XP_005662840.1 (40S ribosomal protein S7), Sus scrofa

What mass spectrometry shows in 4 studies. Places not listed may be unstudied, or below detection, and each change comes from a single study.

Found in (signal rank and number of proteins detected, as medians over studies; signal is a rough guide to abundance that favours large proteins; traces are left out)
- muscle satellite cells — #96 of 2700 (1 study)
- skeletal muscle — #330 of 1800 (2 studies, 290 to 370)
- skeletal muscle (thigh) — #390 of 1700 (1 study)
- skeletal muscle (upper arm) — #410 of 1600 (1 study)
- maxillary alveolar bone — #230 of 430 (1 study)
- mandibular alveolar bone — #240 of 400 (1 study)
- heart — #520 of 1700 (1 study)
- biceps femoris muscle — #400 of 910 (1 study)
- triceps brachii muscle — #450 of 950 (1 study)